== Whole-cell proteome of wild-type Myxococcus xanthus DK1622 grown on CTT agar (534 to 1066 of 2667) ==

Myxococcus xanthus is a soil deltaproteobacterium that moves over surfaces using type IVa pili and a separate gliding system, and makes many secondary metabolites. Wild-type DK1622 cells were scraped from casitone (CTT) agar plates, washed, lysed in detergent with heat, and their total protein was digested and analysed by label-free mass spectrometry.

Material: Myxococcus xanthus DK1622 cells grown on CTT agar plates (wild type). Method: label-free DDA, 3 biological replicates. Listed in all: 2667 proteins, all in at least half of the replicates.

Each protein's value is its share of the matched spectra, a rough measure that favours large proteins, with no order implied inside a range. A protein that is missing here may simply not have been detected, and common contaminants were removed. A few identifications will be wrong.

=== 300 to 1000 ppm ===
gene,description
accD,Acetyl-coenzyme A carboxylase carboxyl transferase subunit beta
adk,Adenylate kinase
aglU,Adventurous gliding motility protein AglU
ansA,"L-asparaginase, type I"
argD,Acetylornithine aminotransferase
argG,Argininosuccinate synthase
aroC,Chorismate synthase
asgA,A-signal transduction regulator AsgA
atpC,ATP synthase epsilon chain
carD,Transcriptional regulator CarD
cefD,Isopenicillin N epimerase
cglB,Adventurous gliding motility protein CglB
cheB2,Protein-glutamate methylesterase/protein-glutamine glutaminase 2
coaBC,Phosphopantothenoylcysteine decarboxylase/phosphopantothenate--cysteine ligase
cspD,Cold-shock protein CspD
cysS,Cysteine--tRNA ligase
dapB,4-hydroxy-tetrahydrodipicolinate reductase
ddl,D-alanine--D-alanine ligase
deoC,Deoxyribose-phosphate aldolase
der,GTPase Der
difA,Methyl-accepting chemotaxis protein DifA
dnaJ,Chaperone protein DnaJ
efp,Elongation factor P
encA,Type 1 encapsulin shell protein EncA
frzZ,Response regulator FrzZ
ftsH,ATP-dependent zinc metalloprotease FtsH
fumC,Fumarate hydratase class II
gdhA,Glutamate dehydrogenase
ggt,Gamma-glutamyltransferase
glmM,Phosphoglucosamine mutase
glmU,Bifunctional protein GlmU
glpD,Glycerol-3-phosphate dehydrogenase
glyQ,Glycine--tRNA ligase alpha subunit
gor,Glutathione-disulfide reductase
gshB,Glutathione synthetase
hemB,Delta-aminolevulinic acid dehydratase
hemF,Coproporphyrinogen oxidase
hemL,"Glutamate-1-semialdehyde 2,1-aminomutase"
hisS,Histidine--tRNA ligase
hpt,Hypoxanthine phosphoribosyltransferase
hscA,Chaperone protein HscA homolog
hslU,ATP-dependent protease ATPase subunit HslU
hutF,Formiminoglutamate deiminase
iscS,Cysteine desulfurase IscS
kamE,"D-lysine 5,6-aminomutase, beta subunit"
kdsB,3-deoxy-manno-octulosonate cytidylyltransferase
kynU,Kynureninase
lipB,Octanoyltransferase
livG,"Branched chain amino acid ABC transporter, ATP-binding protein"
lysS,Lysine--tRNA ligase
maiA,Maleylacetoacetate isomerase
malQ,4-alpha-glucanotransferase
menB,"1,4-dihydroxy-2-naphthoyl-CoA synthase"
metF,Methylenetetrahydrofolate reductase
mpl,UDP-N-acetylmuramate:L-alanyl-gamma-D-glutamyl-meso-diaminopimelate ligase
mrpC,Transcriptional regulator MrpC
murA,UDP-N-acetylglucosamine 1-carboxyvinyltransferase
mutS2,Endonuclease MutS2
MXAN_0024,Exoribonuclease II
MXAN_0075,WD40-like repeat/amidohydrolase domain protein
MXAN_0158,"Hydrolase, alpha/beta fold family"
MXAN_0174,Methyl-accepting chemotaxis protein
MXAN_0181,FAD/NAD(P)-binding domain-containing protein
MXAN_0195,Sensory box histidine kinase/response regulator
MXAN_0213,"Transcriptional regulator, AsnC family"
MXAN_0219,Alginate export domain-containing protein
MXAN_0282,Peptidase M54
MXAN_0286,Putative iron-sulfur cluster binding protein
MXAN_0290,Thioredoxin domain-containing protein
MXAN_0421,LOR/SDH bifunctional enzyme conserved domain-containing protein
MXAN_0422,Acyl-CoA dehydrogenase
MXAN_0446,DUF4340 domain-containing protein
MXAN_0460,Response regulator
MXAN_0469,Peptidylprolyl isomerase
MXAN_0554,"ABC transporter, ATP-binding protein"
MXAN_0670,STAS domain-containing protein
MXAN_0737,Putative RNA polymerase-associated protein RapA
MXAN_0817,"Oxidoreductase, short chain dehydrogenase/reductase family"
MXAN_0821,TonB family protein
MXAN_0845,"Oxidoreductase, zinc-binding dehydrogenase family"
MXAN_0855,Putative chemotaxis protein MotB
MXAN_0864,Glutathione S-transferase domain protein
MXAN_0878,Methyl-accepting chemotaxis protein
MXAN_0883,FHA domain-containing protein
MXAN_0918,2-amino-3-carboxylmuconate-6-semialdehyde decarboxylase
MXAN_0934,Protease DO family protein
MXAN_0945,Tetratricopeptide repeat protein
MXAN_0950,Hydroxylase
MXAN_0981,"Iron-sulfur cluster-binding protein, Rieske family"
MXAN_0992,Putative cysteine synthase
MXAN_1047,Nucleotidyltransferase family protein
MXAN_1093,DNA-binding response regulator
MXAN_1120,Uncharacterized protein
MXAN_1147,Uncharacterized protein
MXAN_1151,Receptor family ligand-binding protein
MXAN_1263,Uncharacterized protein
MXAN_1282,"Putative 3-isopropylmalate dehydratase, large subunit"
MXAN_1283,Putative 3-isopropylmalate dehydrogenase
MXAN_1288,Carbamoyltransferase family protein
MXAN_1290,Phosphotransferase
MXAN_1302,Lipoprotein
MXAN_1327,Tetratricopeptide repeat protein
MXAN_1342,Putative lipoprotein
MXAN_1359,Uncharacterized protein
MXAN_1394,UPF0173 metal-dependent hydrolase MXAN_1394
MXAN_1420,Peptidase M3
MXAN_1424,PorV/PorQ family protein
MXAN_1432,L-allo-threonine aldolase
MXAN_1479,Metallo-beta-lactamase family protein
MXAN_1527,NAD dependent epimerase/dehydratase family protein
MXAN_1562,Dps family protein
MXAN_1573,AMP-binding enzyme
MXAN_1591,Helicase HerA central domain-containing protein
MXAN_1623,"Peptidase, M16 (Pitrilysin) family"
MXAN_1732,Conserved domain protein
MXAN_1808,Putative restriction/modification enzyme
MXAN_1916,Uncharacterized protein
MXAN_1933,"DNA polymerase III, gamma and tau subunits, truncated"
MXAN_1943,Amine oxidase domain-containing protein
MXAN_1947,Putative UDP-glucose 4-epimerase
MXAN_1955,Cys/Met metabolism PLP-dependent enzyme
MXAN_1985,DHHA1 domain-containing protein
MXAN_1988,RlmI-like PUA domain-containing protein
MXAN_2001,FHA domain protein
MXAN_2064,"Hydrolase, carbon-nitrogen family"
MXAN_2077,Protein kinase domain protein
MXAN_2091,"Peptidase, M16 (Pitrilysin) family"
MXAN_2092,"Peptidase, M16 (Pitrilysin) family"
MXAN_2160,Putative lipoprotein
MXAN_2177,Putative serine/threonine protein kinase
MXAN_2179,Putative 3-hydroxyacyl-CoA dehydrogenase
MXAN_2188,Putative lipoprotein
MXAN_2260,Potassium efflux system family protein
MXAN_2281,Phosphate transport regulator
MXAN_2293,Methyltransferase
MXAN_2314,"Oxidoreductase, zinc-binding dehydrogenase family"
MXAN_2429,"ABC transporter, permease protein"
MXAN_2430,"ABC transporter, ATP-binding protein"
MXAN_2439,"Type III secretion apparatus lipoprotein, YscJ/HrcJ family"
MXAN_2485,DNA topoisomerase (ATP-hydrolyzing)
MXAN_2501,"Sigma-54 dependent transcriptional regulator, Fis family"
MXAN_2504,Putative general secretion pathway protein L
MXAN_2518,PmbA/tldD protein
MXAN_2520,FHA domain/tetratricopeptide repeat protein
MXAN_2540,Outer membrane beta-barrel domain-containing protein
MXAN_2563,Putative lipoprotein
MXAN_2634,DUF507 domain-containing protein
MXAN_2680,Serine/threonine protein kinase
MXAN_2694,Putative GTP-binding protein
MXAN_2720,YtxH domain-containing protein
MXAN_2747,Heat shock protein 70 family protein
MXAN_2836,Aha1 domain protein
MXAN_2841,Aldehyde dehydrogenase family protein
MXAN_2851,P/Homo B domain-containing protein
MXAN_2852,Amidase family protein
MXAN_2857,Putative lantibiotic modification protein
MXAN_2892,WGR domain protein
MXAN_2963,SCP-2 sterol transfer family protein
MXAN_2969,Acyl-CoA dehydrogenase
MXAN_2985,Fic family protein
MXAN_3025,Uncharacterized protein
MXAN_3053,Uncharacterized protein
MXAN_3054,"Acetyltransferase, GNAT family"
MXAN_3143,Putative xanthine dehydrogenase
MXAN_3170,"Oxidoreductase, zinc-binding dehydrogenase family"
MXAN_3195,"ATPase, AAA family"
MXAN_3202,Serine/threonine protein kinase
MXAN_3203,FHA domain protein
MXAN_3205,Putative endoribonuclease L-PSP
MXAN_3291,Conserved domain protein
MXAN_3338,Serine/threonine protein kinase
MXAN_3345,"Cold-shock protein, CspA family"
MXAN_3356,"Oligopeptide transporter, OPT family"
MXAN_3389,"Oxidoreductase, FAD/FMN-binding"
MXAN_3447,Metal transporter
MXAN_3668,Methyl accepting chemotaxis protein
MXAN_3678,Polyprenyl synthase family protein
MXAN_3747,N-acetyltransferase domain-containing protein
MXAN_3756,Tim44-like domain-containing protein
MXAN_3776,Uncharacterized protein
MXAN_3789,"3-oxoacid CoA-transferase family, subunit B"
MXAN_3807,Lipid A deacylase LpxR family protein
MXAN_3811,Sigma-54 dependent DNA-binding reponse regulator
MXAN_3830,Alginate export domain-containing protein
MXAN_3878,Non-haem dioxygenase N-terminal domain-containing protein
MXAN_3903,"Efflux transporter, AcrB/AcrD/AcrF family, inner membrane component"
MXAN_3904,"Efflux transporter, RND family, MFP subunit"
MXAN_3933,Mixed type I polyketide synthase-peptide synthetase
MXAN_3938,Polyketide synthase
MXAN_3956,Putative adenylate cyclase
MXAN_3957,Lipoprotein
MXAN_4024,Uncharacterized protein
MXAN_4028,Putative acyltransferase
MXAN_4064,Adenylyl-sulfate kinase
MXAN_4130,"WD domain, G-beta repeat protein"
MXAN_4134,Putative membrane protein
MXAN_4150,Uncharacterized protein
MXAN_4161,"Acetyltransferase, GNAT family"
MXAN_4174,"ABC transporter, ATP-binding protein"
MXAN_4175,"Efflux transporter, RND family, MFP subunit"
MXAN_4176,Outer membrane efflux protein
MXAN_4187,DUF1343 domain-containing protein
MXAN_4301,Polyketide synthase type I
MXAN_4304,Acyl-CoA dehydrogenase
MXAN_4384,3-keto-5-aminohexanoate cleavage protein
MXAN_4391,"L-erythro-3,5-diaminohexanoate dehydrogenase N-terminal domain-containing protein"
MXAN_4417,"Acetyltransferase, GNAT family"
MXAN_4435,Saccharopine dehydrogenase NADP binding domain-containing protein
MXAN_4461,Response regulator
MXAN_4528,Polyketide synthase
MXAN_4559,Putative tonB dependent receptor
MXAN_4573,DEAD/DEAH box helicase
MXAN_4596,Non-ribosomal peptide synthase
MXAN_4598,Non-ribosomal peptide synthase
MXAN_4620,Methyltransferase type 12 domain-containing protein
MXAN_4648,FHA domain protein
MXAN_4651,Type II secretion system protein F domain protein
MXAN_4672,MaoC domain protein
MXAN_4674,Uncharacterized protein
MXAN_4678,"ATPase, AAA family"
MXAN_4685,Uncharacterized protein
MXAN_4686,Outer membrane protein beta-barrel domain-containing protein
MXAN_4700,Serine/threonine protein kinase
MXAN_4706,YicC family protein
MXAN_4710,Phosphofructokinase
MXAN_4728,Outer membrane protein assembly factor BamA
MXAN_4748,3-hydroxyisobutyrate dehydrogenase family protein
MXAN_4800,Rhs element Vgr family protein
MXAN_4804,Type VI secretion protein IcmF
MXAN_4866,Adventurous gliding motility protein CglE
MXAN_4896,"Glutaredoxin, GrxC family"
MXAN_4912,Uncharacterized protein
MXAN_4958,DNA-binding protein
MXAN_5023,TonB dependent receptor
MXAN_5025,Imelysin-like domain-containing protein
MXAN_5028,Putative membrane protein
MXAN_5030,"Efflux transporter, HAE1 family, outer membrane efflux protein"
MXAN_5042,OmpA domain protein
MXAN_5048,"Sigma-54 dependent transcriptional regulator, Fis family"
MXAN_5097,M20 (Carboxypeptidase Ss1) subfamily protein
MXAN_5152,OmpA family protein
MXAN_5159,DnaK family protein
MXAN_5187,Cell division protein FtsK
MXAN_5194,OmpA domain protein
MXAN_5321,DUF2760 domain-containing protein
MXAN_5322,Heat shock protein 70 family protein
MXAN_5334,Conserved domain protein
MXAN_5338,Putative phosphohistidine phosphatase SixA
MXAN_5499,Tetratricopeptide repeat protein
MXAN_5573,Rhs element Vgr family protein
MXAN_5575,Nicotinate phosphoribosyltransferase
MXAN_5592,DNA-binding response regulator
MXAN_5666,"ATPase, AAA family"
MXAN_5680,Putative sigma-54 dependent transcriptional regulator
MXAN_5684,Putative lipoprotein
MXAN_5685,Uncharacterized protein
MXAN_5700,Putative lipoprotein
MXAN_5703,PspA/IM30 family protein
MXAN_5705,Amidohydrolase domain protein
MXAN_5759,"Phosphatase, Ppx/GppA family"
MXAN_5808,Carboxyl-terminal protease family protein
MXAN_5809,Outer membrane protein beta-barrel domain-containing protein
MXAN_5837,Bacterial Ig-like domain (Group 1)/fibronectin type III domain protein
MXAN_5838,"Oxidoreductase, short chain dehydrogenase/reductase family"
MXAN_5839,"Peptidase, U32 family"
MXAN_5851,"Acetyltransferase, GNAT family"
MXAN_5858,Probable cation:acetate symporter ActP
MXAN_5867,Farnesoic acid O-methyl transferase domain-containing protein
MXAN_5892,Aldose 1-epimerase family protein
MXAN_5921,Acyl-CoA dehydrogenase
MXAN_5954,Spermatogenesis-associated protein 20-like TRX domain-containing protein
MXAN_5972,Putative DNA helicase
MXAN_5979,Co-chaperone DjlA N-terminal domain-containing protein
MXAN_6034,Enoyl-[acyl-carrier-protein] reductase
MXAN_6078,Putative cytochrome c
MXAN_6080,"Oxidoredutase membrane subunit, NrfD family"
MXAN_6081,Iron ABC transporter
MXAN_6082,Cytochrome c family protein
MXAN_6107,"Oxidoreductase, zinc-binding dehydrogenase family"
MXAN_6123,Glyoxalase family protein
MXAN_6184,Uncharacterized protein
MXAN_6185,Lipoprotein
MXAN_6245,Kelch motif/HYR domain protein
MXAN_6246,OmpA domain protein
MXAN_6249,Cyclic nucleotide-binding domain protein
MXAN_6339,Vitamin K epoxide reductase family/thioredoxin domain protein
MXAN_6564,Nucleotide-binding protein MXAN_6564
MXAN_6574,Putative lipoprotein
MXAN_6610,"ATPase, AAA family"
MXAN_6619,non-specific serine/threonine protein kinase
MXAN_6627,Response regulator
MXAN_6658,Putative lipoprotein
MXAN_6698,Uncharacterized protein
MXAN_6705,Twitching motility protein
MXAN_6725,PDZ domain protein
MXAN_6773,4a-hydroxytetrahydrobiopterin dehydratase
MXAN_6777,Putative succinyl-diaminopimelate desuccinylase
MXAN_6790,GST N-terminal domain-containing protein
MXAN_6849,Peptidyl-prolyl cis-trans isomerase
MXAN_6851,Putative glutamine-dependent NAD+ synthetase
MXAN_6862,MotA/TolQ/ExbB proton channel family protein
MXAN_6891,Tetratricopeptide repeat protein
MXAN_6961,PBS lyase HEAT-like repeat protein
MXAN_6981,Uncharacterized protein
MXAN_7021,Putative esterase
MXAN_7023,Putative lipoprotein
MXAN_7029,Conserved domain protein
MXAN_7043,"Oxidoreductase, aldo/keto reductase family"
MXAN_7090,Glutathione peroxidase
MXAN_7193,DAGKc domain-containing protein
MXAN_7220,Putative lipoprotein
MXAN_7233,Uncharacterized protein
MXAN_7307,Non-haem dioxygenase N-terminal domain-containing protein
MXAN_7309,HEAT repeat domain-containing protein
MXAN_7317,Outer membrane protein beta-barrel domain-containing protein
MXAN_7331,TonB-dependent receptor
nadA,Quinolinate synthase A
nadB,L-aspartate oxidase
nuoB,NADH-quinone oxidoreductase subunit B
nuoC,NADH-quinone oxidoreductase subunit C
nusG,Transcription termination/antitermination protein NusG
padC,ParBC domain-containing protein
pdxJ,Pyridoxine 5'-phosphate synthase
pfkB,Phosphofructokinase
pheS,Phenylalanine--tRNA ligase alpha subunit
pilA,Type IV major pilin protein PilA
pilH,"Efflux ABC transporter, ATP-binding protein PilH"
pilM,Type IV pilus biogenesis protein PilM
pilO,PilO
pilQ,Type IV pilus secretin PilQ
psd,Phosphatidylserine decarboxylase proenzyme
purB,Adenylosuccinate lyase
purF,Amidophosphoribosyltransferase
purK,N5-carboxyaminoimidazole ribonucleotide synthase
purM,Phosphoribosylformylglycinamidine cyclo-ligase
pyrB,Aspartate carbamoyltransferase catalytic subunit
pyrH,Uridylate kinase
queC,7-cyano-7-deazaguanine synthase
recA,Protein RecA
relA,GTP pyrophosphokinase
rmd,GDP-4-dehydro-6-deoxy-D-mannose reductase
rnk,Regulator of nucleoside diphosphate kinase
rocD,Acetylornithine aminotransferase
rpiB,Ribose 5-phosphate isomerase B
rplI,Large ribosomal subunit protein bL9
rplM,50S ribosomal protein L13
rplP,Large ribosomal subunit protein uL16
rplR,Large ribosomal subunit protein uL18
rplS,Large ribosomal subunit protein bL19
rplV,Large ribosomal subunit protein uL22
rpmA,Large ribosomal subunit protein bL27
rpoN,RNA polymerase sigma-54 factor
rpsG,Small ribosomal subunit protein uS7
rpsQ,Small ribosomal subunit protein uS17
sdhB,"Succinate dehydrogenase, iron-sulfur protein"
selA,L-seryl-tRNA(Sec) selenium transferase
serC,Phosphoserine aminotransferase
snorO,Nogalamycin resistance protein SnorO
sppA,"Signal peptide peptidase SppA, 36K type"
thiO,Glycine oxidase ThiO
thrB,Homoserine kinase
thrC,Threonine synthase
tig,Trigger factor
tldD,TldD protein
tolB,Tol-Pal system protein TolB
topA,DNA topoisomerase 1
trmFO,Methylenetetrahydrofolate--tRNA-(uracil-5-)-methyltransferase TrmFO
trpB,Tryptophan synthase beta chain
trpS,Tryptophanyl-tRNA synthetase
trx,Thioredoxin
upp,Uracil phosphoribosyltransferase
xth,Exodeoxyribonuclease III
ychF,Ribosome-binding ATPase YchF
ygbF,Tol-pal system protein YbgF

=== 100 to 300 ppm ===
gene,description
agmR,Anion-transporting ATPase
argC,N-acetyl-gamma-glutamyl-phosphate reductase
atpF,ATP synthase subunit b
bacO,Bactofilin BacO
bshC,Putative cysteine ligase BshC
cobC,Alpha-ribazole-5'-phosphate phosphatase
coxB,"Cytochrome c oxidase, subunit II"
coxC,"Cytochrome c oxidase, subunit III"
difD,Fibril biogenesis regulator DifD
era,GTPase Era
fghA,S-formylglutathione hydrolase
folD2,Bifunctional protein FolD 2
frzS,Response regulator FrzS
ftsZ,Cell division protein FtsZ
hemC,Porphobilinogen deaminase
hprK,HPr kinase/phosphorylase
kdsA,2-dehydro-3-deoxyphosphooctonate aldolase
kmo,Kynurenine 3-monooxygenase
msrA,Peptide methionine sulfoxide reductase MsrA
mtaP,S-methyl-5'-thioadenosine phosphorylase
murC,UDP-N-acetylmuramate--L-alanine ligase
MXAN_0021,Tetratricopeptide repeat protein
MXAN_0030,HTH OST-type domain-containing protein
MXAN_0123,Uracil phosphoribosyltransferase
MXAN_0331,2-oxoadipate dioxygenase/decarboxylase
MXAN_0564,ATP-grasp domain-containing protein
MXAN_0575,Putative arsenate reductase
MXAN_0667,"Efflux transporter, AcrB/AcrD/AcrF family, inner membrane component"
MXAN_0770,"Iron ABC transporter, periplasmic iron-binding protein"
MXAN_0853,Putative 3-oxoacyl-(Acyl-carrier-protein) synthase
MXAN_0856,TonB family protein
MXAN_0865,"Oxidoreductase, short chain dehydrogenase/reductase family"
MXAN_0871,Putative serine/threonine protein kinase
MXAN_0910,Uncharacterized protein
MXAN_0915,"Oxidoreductase, short chain dehydrogenase/reductase family"
MXAN_0925,Putative 4-oxalocrotonate decarboxylase
MXAN_1073,33 kDa chaperonin
MXAN_1086,"NADH dehydrogenase I, E subunit"
MXAN_1146,TadE-like domain-containing protein
MXAN_1345,"Sigma-54 dependent transcriptional regulator, Fis family"
MXAN_1391,S1 RNA binding domain protein
MXAN_1447,"Biopolymer transport protein, ExbD/TolR family"
MXAN_1453,Uncharacterized protein
MXAN_1511,Zinc-finger domain-containing protein
MXAN_1570,"Aminotransferase, class V"
MXAN_1572,Putative serine O-acetyltransferase
MXAN_1592,Uncharacterized protein
MXAN_1595,NAD-dependent epimerase/dehydratase domain-containing protein
MXAN_1627,Knr4/Smi1-like domain-containing protein
MXAN_1919,TonB family protein
MXAN_2022,UPF0301 protein MXAN_2022
MXAN_2040,MaoC domain protein
MXAN_2042,Phosphotransferase
MXAN_2082,"RNA methyltransferase, TrmH family"
MXAN_2099,Immunity MXAN-0049 protein domain-containing protein
MXAN_2557,"Peptidase, M50A (S2P protease) subfamily"
MXAN_2665,Haloacid dehalogenase-like hydrolase
MXAN_2752,GYF domain-containing protein
MXAN_2872,"Monooxygenase, flavin-binding family"
MXAN_2879,Putative xylulokinase
MXAN_2995,"Peptidase, S1C (Protease Do) subfamily"
MXAN_3003,MotA/TolQ/ExbB proton channel family protein
MXAN_3018,FAS1-like dehydratase domain-containing protein
MXAN_3063,"RNA methyltransferase, TrmH family, group 3"
MXAN_3102,Putative lipoprotein
MXAN_3103,Putative lipoprotein
MXAN_3118,MbtH-like domain protein
MXAN_3188,PhoH family protein
MXAN_3219,Putative phospho-2-dehydro-3-deoxyheptonate aldolase
MXAN_3273,"Peptidase, M19 (Membrane dipeptidase) family"
MXAN_3434,Fungal lipase-type domain-containing protein
MXAN_3496,Vegetative protein
MXAN_3503,Cupin domain protein
MXAN_3534,Iron-containing redox enzyme family protein
MXAN_3550,Chromosome segregation protein SMC
MXAN_3555,Sigma-54 dependent DNA-binding response regulator
MXAN_3602,Putative endonuclease Z1 domain-containing protein
MXAN_3683,Putative sugar phosphotransferase
MXAN_3719,Mce family protein
MXAN_3780,Patatin-like phospholipase family protein
MXAN_3931,Conserved domain protein
MXAN_3935,Non-ribosomal peptide synthase/polyketide synthase Ta1
MXAN_4020,"Sigma-54 dependent transcriptional regulator, Fis family"
MXAN_4027,NAD-dependent epimerase/dehydratase domain-containing protein
MXAN_4074,"ABC transporter, ATP-binding protein"
MXAN_4081,Putative ATP-dependent RNA helicase RhlE
MXAN_4171,Putative cysteine synthase
MXAN_4188,Adenylate/guanylate cyclase domain protein
MXAN_4369,Methyltransferase type 11 domain-containing protein
MXAN_4392,Putative esterase
MXAN_4419,"Beta-hydroxylase, aspartyl/asparaginyl family"
MXAN_4529,Polyketide synthase type I
MXAN_4576,"Acetyltransferase, GNAT family"
MXAN_4593,Serine hydroxymethyltransferase-like domain-containing protein
MXAN_5036,Conserved domain protein
MXAN_5071,Phosphoribosyltransferase domain-containing protein
MXAN_5094,Luciferase-like monooxygenase family protein
MXAN_5118,Amidohydrolase domain protein
MXAN_5181,"Penicillin-binding protein, 1A family"
MXAN_5199,FHA/GGDEF domain protein
MXAN_5214,Peptidase M14 domain-containing protein
MXAN_5306,"Acetyltransferase, GNAT family"
MXAN_5315,Putative lipoprotein
MXAN_5326,Putative phytase
MXAN_5333,"Glycosyl transferase, group 1"
MXAN_5347,Diguanylate cyclase
MXAN_5372,"Fatty oxidation complex, beta subunit"
MXAN_5389,Thioester reductase (TE) domain-containing protein
MXAN_5469,Male sterility protein-like protein
MXAN_5571,Uncharacterized protein
MXAN_5618,Aha1 domain protein
MXAN_5738,PEGA domain-containing protein
MXAN_5765,Putative general secretion pathway protein A
MXAN_5848,Putative lipoprotein
MXAN_5911,"Penicillin-binding protein, 1A family"
MXAN_5912,Pseudouridine synthase
MXAN_5952,Putative acetyltransferase
MXAN_6016,"Oxidoreductase, NAD-dependent"
MXAN_6029,Chemotaxis sensor histidine kinase/response regulator
MXAN_6032,Putative response regulator/chemotaxis protein CheW
MXAN_6192,PIG-L family deacetylase
MXAN_6305,"Peptidase, M50 family"
MXAN_6357,"Oxidoreductase, FAD-binding"
MXAN_6450,Beta-lactamase
MXAN_6498,NADPH-dependent FMN reductase
MXAN_6521,Putative lipoprotein
MXAN_6621,Beta-N-acetylhexosaminidase
MXAN_6688,Histidine kinase
MXAN_6779,"Putative 2,3,4,5-tetrahydropyridine-2-carboxylate N-succinyltransferase"
MXAN_6823,Phosphoenolpyruvate kinase
MXAN_6829,Putative late embryogenesis abundant-like protein
MXAN_6883,Dienelactone hydrolase family protein
MXAN_6890,Calcineurin-like phosphoesterase domain-containing protein
MXAN_7027,Histidine kinase
MXAN_7156,Putative ribose-phosphate pyrophosphokinase
MXAN_7203,Putative 28 kDa outer membrane protein
MXAN_7297,STAS/SEC14 domain-containing protein
MXAN_7340,Outer membrane protein beta-barrel domain-containing protein
MXAN_7407,Outer membrane protein beta-barrel domain-containing protein
nuoI,NADH-quinone oxidoreductase subunit I
nylA,6-aminohexanoate-cyclic-dimer hydrolase
obg,GTPase Obg
pgm,Phosphoglucomutase
pilN,PilN
plsX,Phosphate acyltransferase
pyrE,Orotate phosphoribosyltransferase
queF,NADPH-dependent 7-cyano-7-deazaguanine reductase
rfbB,"dTDP-glucose 4,6-dehydratase"
ribE,"Riboflavin synthase, alpha subunit"
rplT,Large ribosomal subunit protein bL20
rpsP,Small ribosomal subunit protein bS16
rsfS,Ribosomal silencing factor RsfS
secY,Protein translocase subunit SecY
slyD,Peptidyl-prolyl cis-trans isomerase
ssnA,SsnA protein
sufD,FeS assembly protein SufD
sufS,Cysteine desulfurase
trpD,Anthranilate phosphoribosyltransferase
uvrA,UvrABC system protein A